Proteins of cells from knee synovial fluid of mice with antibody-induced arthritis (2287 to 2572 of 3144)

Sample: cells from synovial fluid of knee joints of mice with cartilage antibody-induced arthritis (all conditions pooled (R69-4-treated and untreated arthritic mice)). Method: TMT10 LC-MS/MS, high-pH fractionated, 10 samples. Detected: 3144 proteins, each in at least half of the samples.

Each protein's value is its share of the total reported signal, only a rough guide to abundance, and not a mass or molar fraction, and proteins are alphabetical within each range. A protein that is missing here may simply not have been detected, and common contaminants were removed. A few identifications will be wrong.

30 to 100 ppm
Gene	Name
Aacs	Acetoacetyl-CoA synthetase
Aak1	AP2-associated protein kinase 1
Acot1/Acot2	Acyl-coenzyme A thioesterase 1
Adipoq	Adiponectin
Ahcyl1	S-adenosylhomocysteine hydrolase-like protein 1
Ak1	Adenylate kinase isoenzyme 1
Aldh4a1	Delta-1-pyrroline-5-carboxylate dehydrogenase, mitochondrial
Ap1s1/Ap1s3/Ap1s2	AP-1 complex subunit sigma-1A
Apip	Methylthioribulose-1-phosphate dehydratase
Apod	Apolipoprotein D
Araf	Serine/threonine-protein kinase A-Raf
Arfgap1	ADP-ribosylation factor GTPase-activating protein 1
Arih2	E3 ubiquitin-protein ligase ARIH2
Arl1	ADP-ribosylation factor-like protein 1
Armt1	Damage-control phosphatase ARMT1
Atp5mg	ATP synthase F(0) complex subunit g, mitochondrial
Atp8	ATP synthase protein 8
Atrx	Transcriptional regulator ATRX
Aup1	Lipid droplet-regulating VLDL assembly factor AUP1
Bag2	BAG family molecular chaperone regulator 2
Bak1	Bcl-2 homologous antagonist/killer
Bcap29	B-cell receptor-associated protein 29
Bola2	BolA-like protein 2
Brd3	Bromodomain-containing protein 3
Cbr1	Carbonyl reductase [NADPH] 1
Cbr2	Carbonyl reductase [NADPH] 2
Ccdc22	Coiled-coil domain-containing protein 22
Ccl9	C-C motif chemokine 9
Cdk11b	Cyclin-dependent kinase 11B
Cenpa	Histone H3-like centromeric protein A
Ces1b	Carboxylic ester hydrolase
Cmtm7	CKLF-like MARVEL transmembrane domain-containing protein 7
Commd3	COMM domain-containing protein 3
Cpsf2	Cleavage and polyadenylation specificity factor subunit 2
Cpsf7	Cleavage and polyadenylation specificity factor subunit 7
Csgalnact2	Chondroitin sulfate N-acetylgalactosaminyltransferase 2
Cstf3	Cleavage stimulation factor subunit 3
Ctr9	RNA polymerase-associated protein CTR9 homolog
Dcun1d1	DCN1-like protein 1
Ddx42	ATP-dependent RNA helicase DDX42
Decr1	2,4-dienoyl-CoA reductase [(3E)-enoyl-CoA-producing], mitochondrial
Derpc	Decreased expression in renal and prostate cancer protein
Dgkg	Diacylglycerol kinase gamma
Dhrs9	Dehydrogenase/reductase SDR family member 9
Dip2b	Disco-interacting protein 2 homolog B
Dnajb1	DnaJ homolog subfamily B member 1
Dnajc3	DnaJ homolog subfamily C member 3
Dock10	Dedicator of cytokinesis protein 10
Dynlt1	Dynein light chain Tctex-type 1
Ep300/Crebbp	Histone acetyltransferase p300
Exoc7	Exocyst complex component 7
Fbp1	Fructose-1,6-bisphosphatase 1
Fgfr1op2	FGFR1 oncogene partner 2 homolog
Fhod1	FH1/FH2 domain-containing protein 1
Fry	Protein furry homolog
Galm	Galactose mutarotase
Gatd1	Glutamine amidotransferase-like class 1 domain-containing protein 1
Gla	Alpha-galactosidase A
Gmds	GDP-mannose 4,6 dehydratase
Gns	N-acetylglucosamine-6-sulfatase
Golga7	Golgin subfamily A member 7
Gosr1	Golgi SNAP receptor complex member 1
Gphn	Gephyrin
Gpr84	G-protein coupled receptor 84
Grhpr	Glyoxylate reductase/hydroxypyruvate reductase
Grpel1	GrpE protein homolog 1, mitochondrial
Hdc	Histidine decarboxylase
Hdgfl2	Hepatoma-derived growth factor-related protein 2
Hibadh	3-hydroxyisobutyrate dehydrogenase, mitochondrial
Hide1	Protein HIDE1
Hnrnph3	Heterogeneous nuclear ribonucleoprotein H3
Hspa1a/Hspa1b	Heat shock 70 kDa protein 1A
Htra2	Serine protease HTRA2, mitochondrial
Iah1	Isoamyl acetate-hydrolyzing esterase 1 homolog
Ifitm2	Interferon-induced transmembrane protein 2
Igbp1	Immunoglobulin-binding protein 1
IGHVDJ	Ig heavy chain V region 102
Igkv8-24	Immunoglobulin kappa chain variable 8-24
Igkv8-30	ENSMUSG00000076577 protein
Il1b	Interleukin-1 beta
Ipo9	Importin-9
Irf9	Interferon regulatory factor 9
Itm2b	Integral membrane protein 2B
Itprip	Inositol 1,4,5-trisphosphate receptor-interacting protein
Klra17	Lectin-like transmembrane protein
Lima1	LIM domain and actin-binding protein 1
Lipa	Lysosomal acid lipase/cholesteryl ester hydrolase
Lonp1	Lon protease homolog, mitochondrial
Lsm4	U6 snRNA-associated Sm-like protein LSm4
Macf1	Microtubule-actin cross-linking factor 1, isoforms 1/2/3/4
Mad2l1	Mitotic spindle assembly checkpoint protein MAD2A
Mapk13	Mitogen-activated protein kinase 13
Mapre2	Microtubule-associated protein RP/EB family member 2
Mbd2	Methyl-CpG-binding domain protein 2
Mesd	LRP chaperone MESD
Metap1	Methionine aminopeptidase 1
Mettl9	Protein-L-histidine N-pros-methyltransferase
Mfsd10	Major facilitator superfamily domain-containing protein 10
Mia3	Transport and Golgi organization protein 1 homolog
Mndal	Myeloid cell nuclear differentiation antigen-like protein
Mtmr3	Phosphatidylinositol-3,5-bisphosphate 3-phosphatase MTMR3
Mtmr6	Phosphatidylinositol-3,5-bisphosphate 3-phosphatase MTMR6
Ncln	BOS complex subunit NCLN
Ncoa5	Nuclear receptor coactivator 5
Ndrg1	Protein NDRG1
Ndufa10	NADH dehydrogenase [ubiquinone] 1 alpha subcomplex subunit 10, mitochondrial
Ndufa2	NADH dehydrogenase [ubiquinone] 1 alpha subcomplex subunit 2
Ndufb4	NADH dehydrogenase [ubiquinone] 1 beta subcomplex subunit 4
Ndufs2	NADH dehydrogenase [ubiquinone] iron-sulfur protein 2, mitochondrial
Nelfb	Negative elongation factor B
Nit2	Omega-amidase NIT2
Nudt5	ADP-sugar pyrophosphatase
Nup58	Nucleoporin p58/p45
Nxf1	Nuclear RNA export factor 1
Oat	Ornithine aminotransferase, mitochondrial
Osbpl11	Oxysterol-binding protein-related protein 11
Oxr1	Oxidation resistance protein 1
Pafah2	Platelet-activating factor acetylhydrolase 2, cytoplasmic
Pbdc1	Protein PBDC1
Pbxip1	Pre-B-cell leukemia transcription factor-interacting protein 1
Pf4	Platelet factor 4
Pla2g15	Lysosomal phospholipase A and acyltransferase
Plpbp	Pyridoxal phosphate homeostasis protein
Pmpca	Mitochondrial-processing peptidase subunit alpha
Polr2d	DNA-directed RNA polymerase II subunit RPB4
Ppp1r2	Protein phosphatase inhibitor 2
Ppp1r21	Protein phosphatase 1 regulatory subunit 21
Ppp4r3a	Serine/threonine-protein phosphatase 4 regulatory subunit 3A
Pqbp1	Polyglutamine-binding protein 1
Pros1	Vitamin K-dependent protein S
Prpf31	U4/U6 small nuclear ribonucleoprotein Prp31
Ptp4a2/Ptp4a1	Protein tyrosine phosphatase type IVA 2
Pts	6-pyruvoyl tetrahydrobiopterin synthase
Pura	Transcriptional activator protein Pur-alpha
Rab43	Ras-related protein Rab-43
Rala	Ras-related protein Ral-A
Ranbp3	Ran-binding protein 3
Rap1a	Ras-related protein Rap-1A
Rbm10	RNA-binding protein 10
Rbm5	RNA-binding protein 5
Rbpj	Recombining binding protein suppressor of hairless
Rfc2	Replication factor C subunit 2
Rfc4	Replication factor C subunit 4
Rfc5	Replication factor C subunit 5
Rmdn1	Regulator of microtubule dynamics protein 1
Rpa2	Replication protein A 32 kDa subunit
Rps15	Small ribosomal subunit protein uS19
Sec11a	Signal peptidase complex catalytic subunit SEC11A
Sec23a	Protein transport protein Sec23A
Sec24b	SEC24 homolog B, COPII coat complex component
Serpinb6	Serpin B6
Sf3a2	Splicing factor 3A subunit 2
Sfxn3	Sideroflexin-3
Sh2d3c	SH2 domain-containing protein 3C
Shoc2	Leucine-rich repeat protein SHOC-2
Siglec12	Sialic acid-binding Ig-like lectin 12
Slc12a6	Solute carrier family 12 member 6
Slc2a1	Solute carrier family 2, facilitated glucose transporter member 1
Slc33a1	Acetyl-coenzyme A transporter 1
Slc35e1	Solute carrier family 35 member E1
Slc39a11	Zinc transporter ZIP11
Slc43a1	Large neutral amino acids transporter small subunit 3
Smarcb1	SWI/SNF-related matrix-associated actin-dependent regulator of chromatin subfamily B member 1
Smarcc1	SWI/SNF complex subunit SMARCC1
Sms	Spermine synthase
Snrpc	U1 small nuclear ribonucleoprotein C
Sntb2	Beta-2-syntrophin
Snw1	SNW domain-containing protein 1
Snx20	Sorting nexin-20
Sppl2a	Signal peptide peptidase-like 2A
Sptlc1	Serine palmitoyltransferase 1
Srp54	Signal recognition particle subunit SRP54
Srprb	Signal recognition particle receptor subunit beta
Supt5h	Transcription elongation factor SPT5
Tfeb	Transcription factor EB
Tgoln1/Tgoln2	Trans-Golgi network integral membrane protein 1
Thop1	Thimet oligopeptidase
Tle3	Transducin-like enhancer protein 3
Tm9sf4	Transmembrane 9 superfamily member 4
Tmed3	Transmembrane emp24 domain-containing protein 3
Tmem109	Voltage-gated monoatomic cation channel TMEM109
Tmem154	Transmembrane protein 154
Tor4a	Torsin-4A
Trem4	Ig-like domain-containing protein
Trip12	E3 ubiquitin-protein ligase TRIP12
Tst	Thiosulfate sulfurtransferase
Ubash3a	Ubiquitin-associated and SH3 domain-containing protein A
Ube2h	Ubiquitin-conjugating enzyme E2 H
Ube2z	Ubiquitin-conjugating enzyme E2 Z
Ube3a	Ubiquitin-protein ligase E3A
Ubl3	Ubiquitin-like protein 3
Ubqln1	Ubiquilin-1
Unc119	Protein unc-119 homolog A
Vamp7	Vesicle-associated membrane protein 7
Wdr26	WD repeat-containing protein 26
Wdr77	Methylosome protein WDR77
Wfdc21	Protein Wfdc21
Xab2	Pre-mRNA-splicing factor SYF1
Xpo4	Exportin-4
Xpo7	Exportin-7
Xylt1	Xylosyltransferase 1
Zcchc8	Zinc finger CCHC domain-containing protein 8
Zzef1	Zinc finger ZZ-type and EF-hand domain-containing protein 1

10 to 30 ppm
Gene	Name
Actr1b	Beta-centractin
Atp6ap2	Renin receptor
Bag6	Large proline-rich protein BAG6
Btd	Biotinidase
Clasp1	CLIP-associating protein 1
Clns1a	Methylosome subunit pICln
Cnot2	CCR4-NOT transcription complex subunit 2
Col2a1	Collagen alpha-1(II) chain
Col3a1	Collagen alpha-1(III) chain
Cryzl1	Quinone oxidoreductase-like protein 1
Csf1r	Receptor protein-tyrosine kinase
Ctnnbl1	Beta-catenin-like protein 1
Ddx23	Probable ATP-dependent RNA helicase DDX23
Dis3	Exosome complex exonuclease RRP44
Eci1	Enoyl-CoA delta isomerase 1, mitochondrial
Eif2ak2	Interferon-induced, double-stranded RNA-activated protein kinase
Fgl2	Fibroleukin
Gtf2f2	General transcription factor IIF subunit 2
Gypc	Glycophorin-C
H2-Ab1	H-2 class II histocompatibility antigen, A-Q beta chain
Hgsnat	Heparan-alpha-glucosaminide N-acetyltransferase
Hypk	Huntingtin-interacting protein K
Idh3b	Isocitrate dehydrogenase
Ighv3-5	Ig heavy chain V region 3-6
Ilf2	Interleukin enhancer-binding factor 2
Irag2	Inositol 1,4,5-triphosphate receptor associated 2
Itch/Wwp1	E3 ubiquitin-protein ligase Itchy
Itpr2/Itpr1	Inositol 1,4,5-trisphosphate-gated calcium channel ITPR2
Jpt2	Jupiter microtubule associated homolog 2
Kif13b	Kinesin-like protein
Kpna6/Kpna1	Importin subunit alpha-7
Krt18	Keratin, type I cytoskeletal 18
Lsm14a	Protein LSM14 homolog A
Man1a1	Mannosyl-oligosaccharide 1,2-alpha-mannosidase IA
Map3k3	Mitogen-activated protein kinase kinase kinase 3
Mcmbp	Mini-chromosome maintenance complex-binding protein
Mff	Mitochondrial fission factor
Naip2	Baculoviral IAP repeat-containing protein 1b
Ncam1	Neural cell adhesion molecule 1
Nfkb2	Nuclear factor NF-kappa-B p100 subunit
Nipbl	Nipped-B-like protein
Npepl1	Probable aminopeptidase NPEPL1
Nras/Hras	GTPase NRas
Nup153	Nuclear pore complex protein Nup153
P4ha1	Prolyl 4-hydroxylase subunit alpha-1
Papss2	Bifunctional 3'-phosphoadenosine 5'-phosphosulfate synthase 2
Pik3ap1	Phosphoinositide 3-kinase adapter protein 1
Pin1	Peptidyl-prolyl cis-trans isomerase NIMA-interacting 1
Plcl2	Inactive phospholipase C-like protein 2
Pmpcb	Mitochondrial-processing peptidase subunit beta
Polr2c	DNA-directed RNA polymerase II subunit RPB3
Ppih	Peptidyl-prolyl cis-trans isomerase H
Ppp2cb	Serine/threonine-protein phosphatase 2A catalytic subunit beta isoform
Prkra	Interferon-inducible double-stranded RNA-dependent protein kinase activator A
Ptpn18	Tyrosine-protein phosphatase non-receptor type 18
Rabggta	Geranylgeranyl transferase type-2 subunit alpha
Rnf20	E3 ubiquitin-protein ligase BRE1A
Rpa1	Replication protein A 70 kDa DNA-binding subunit
Scamp1	Secretory carrier-associated membrane protein 1
Serf2/Serf1	Small EDRK-rich factor 2
Slfn5	Schlafen family member 5
Smndc1	Survival of motor neuron-related-splicing factor 30
Snrpg	Small nuclear ribonucleoprotein G
Spr	Sepiapterin reductase
Srp9	Signal recognition particle 9 kDa protein
Srpra	Signal recognition particle receptor subunit alpha
Stx2	Syntaxin-2
Tbc1d1	TBC1 domain family member 1
Tbc1d15	TBC1 domain family member 15
Thoc2	THO complex subunit 2
Thoc5	THO complex subunit 5 homolog
Timm9	Mitochondrial import inner membrane translocase subunit Tim9
Trap1	Heat shock protein 75 kDa, mitochondrial
Tspan14	Tetraspanin-14
Tyrobp	TYRO protein tyrosine kinase-binding protein
Uba5	Ubiquitin-like modifier-activating enzyme 5
Ube2f/Ube2fb	NEDD8-conjugating enzyme UBE2F
Ubxn7	UBX domain-containing protein 7
Unc45a	Protein unc-45 homolog A
Vps11	Vacuolar protein sorting-associated protein 11 homolog
Washc4	WASH complex subunit 4
Wbp11	WW domain-binding protein 11
Yy2/Yy1	Transcription factor YY2